Rattus norvegicus Rpl30, Large ribosomal subunit protein eL30 [P62890]

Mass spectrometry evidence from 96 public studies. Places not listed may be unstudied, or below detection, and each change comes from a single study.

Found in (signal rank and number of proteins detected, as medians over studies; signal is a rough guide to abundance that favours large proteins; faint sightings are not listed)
submandibular gland [no. 120 of 4700 (1 study)]
cultured neuronal cells [no. 170 of 6300 (1 study)]
thymus [no. 150 of 3800 (1 study)]
PC12 cells [no. 200 of 3600 (3 studies, 190 to 590)]
NR8383 cells [no. 230 of 3700 (2 studies, 220 to 230)]
atrial cardiomyocytes [no. 270 of 4400 (1 study)]
INS-1E cells [no. 370 of 6300 (2 studies, 150 to 590)]
oligodendrocyte precursor cells [no. 290 of 3400 (1 study)]
bone marrow mesenchymal stromal cells [no. 510 of 7300 (1 study)]
NR8383 macrophages [no. 230 of 1300 (1 study)]
periodontal ligament [no. 180 of 600 (1 study)]
primary hepatocytes [no. 360 of 2200 (1 study)]
left atrium [no. 610 of 5600 (1 study)]
lung [no. 580 of 5100 (3 studies, 330 to 680)]
ovary [no. 400 of 2400 (1 study)]
astrocytes [no. 390 of 2200 (2 studies, 300 to 490)]
tendon [no. 120 of 220 (1 study)]
INS-1 cells [no. 600 of 5000 (1 study)]
testis [no. 520 of 3000 (4 studies, 390 to 680)]
prostate [no. 620 of 3900 (1 study)]
trigeminal ganglion [no. 760 of 4800 (1 study)]
right ventricle [no. 620 of 3200 (2 studies, 610 to 620)]
blood [no. 410 of 1400 (1 study)]
right atrium [no. 850 of 5700 (1 study)]
spleen [no. 580 of 2600 (1 study)]
left ventricle [no. 830 of 5400 (1 study)]
kidney [no. 730 of 4000 (6 studies, 560 to 1700)]
INS-1 832/13 cells [no. 670 of 3200 (1 study)]
skeletal muscle [no. 610 of 2600 (2 studies, 520 to 710)]
liver [no. 700 of 3300 (11 studies, middle half 500 to 990)]
C6 cells [no. 400 of 1100 (2 studies, 280 to 520)]
cardiomyocytes [no. 760 of 3500 (4 studies, 480 to 980)]
muscle [no. 500 of 1400 (1 study)]
RCS cells [no. 790 of 3400 (1 study)]
colon [no. 590 of 1800 (1 study)]
heart [no. 900 of 4000 (11 studies, middle half 720 to 1100)]
glomerulus [no. 1100 of 6200 (1 study)]
kidney tubules [no. 1100 of 5900 (1 study)]
spinal cord [no. 1200 of 5500 (4 studies, 660 to 3200)]
medial amygdala [no. 1100 of 4500 (1 study)]
neurointermediate lobe of pituitary [no. 1500 of 7400 (2 studies, 1400 to 1700)]
heart left ventricle [no. 1000 of 3300 (4 studies, 750 to 1300)]
spinal dorsal horn [no. 760 of 1700 (1 study)]
brain [no. 1000 of 3000 (8 studies, middle half 810 to 1200)]
lateral septum [no. 1200 of 3800 (1 study)]
biotube graft [no. 790 of 1600 (1 study)]
nucleus accumbens [no. 1600 of 5900 (2 studies, 1500 to 1600)]
hippocampus [no. 1400 of 4600 (8 studies, middle half 1100 to 1800)]
cortical neurons [no. 1200 of 3300 (2 studies, 970 to 1400)]
cardiac fibroblasts [no. 1100 of 2800 (1 study)]
cardiomyocyte-neuron co-culture [no. 1100 of 2500 (1 study)]
heart ventricle [no. 1000 of 2100 (1 study)]
frontal cortex [no. 2000 of 5800 (2 studies, 1600 to 2300)]
cerebral cortex [no. 1600 of 3900 (1 study)]
medial prefrontal cortex [no. 1800 of 4500 (1 study)]
neocortex [no. 1700 of 3300 (1 study)]

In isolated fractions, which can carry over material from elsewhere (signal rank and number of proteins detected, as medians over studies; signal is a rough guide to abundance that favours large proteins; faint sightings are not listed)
INS-1E cells, nucleus [no. 93 of 9300 (1 study)]
INS-1E cells, membranes [no. 180 of 9300 (1 study)]
brain, synaptic vesicles [no. 330 of 3200 (1 study)]
INS-1E cells, cytoplasm [no. 540 of 6800 (1 study)]
forebrain, nucleus [no. 190 of 850 (1 study)]
PC12 cells, culture medium [no. 350 of 1200 (1 study)]
cultured neuronal cells, culture medium [no. 550 of 2900 (1 study)]

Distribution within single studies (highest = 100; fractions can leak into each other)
liver 100, testis 69, spleen 58, kidney 51, down to heart 33
fractions of INS-1E cells: nucleus 100, whole 36, membranes 35, cytoplasm 16

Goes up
right cerebral cortex of adult rats | MCAO with 7 days reperfusion vs sham | 3.4-fold (n=4)
spinal cord of adult Sprague-Dawley rats | cryoapplication spinal cord injury site vs intact (15 h) | 1.6-fold (n=2)

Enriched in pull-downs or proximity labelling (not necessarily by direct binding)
anti-HA pull-downs from rat INS-1E cells | Tent5a wild-type pull-down vs uninduced control pull-down | quantified only in Tent5a WT (n=4)
anti-HA pull-downs from rat INS-1E cells | catalytically inactive Tent5a M1 pull-down vs uninduced control pull-down | quantified only in Tent5a M1 (n=4)

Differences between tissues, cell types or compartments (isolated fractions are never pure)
Rattus norvegicus | brain vs liver | 1.8-fold lower (n=3)
femoral bone tissue of rats | defect callus with scaffold vs contralateral bone, diabetic rats, 21 days | 1.5-fold higher (n=4)
Rattus norvegicus INS-1E cells | cytoplasm vs total lysate | 2.9-fold lower (n=3)
Rattus norvegicus INS-1E cells | nucleus vs total lysate | 2.6-fold higher (n=3)
Rattus norvegicus | liver vs brain | 2.7-fold higher (n=8, technical repeats)
Rattus norvegicus | lung vs kidney | 1.5-fold lower (n=4)
Rattus norvegicus | skeletal muscle vs liver, both fresh frozen | 2.8-fold lower (n=4)
Rattus norvegicus | testis vs liver, both fresh frozen | 1.8-fold lower (n=4)